Title: MUSTN1 Musculoskeletal embryonic nuclear protein 1 in Bos taurus [Q32KU9]

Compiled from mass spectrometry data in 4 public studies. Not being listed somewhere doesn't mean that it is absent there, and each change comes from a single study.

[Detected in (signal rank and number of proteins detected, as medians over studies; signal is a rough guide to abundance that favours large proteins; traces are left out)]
longissimus thoracis muscle — no. 200 of 600 (1 study)
skeletal muscle — no. 240 of 590 (2 studies, 130 to 340)

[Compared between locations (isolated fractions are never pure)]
Bos taurus decellularized extracellular matrix; endometrium vs oviduct: 3.5x lower (n=10)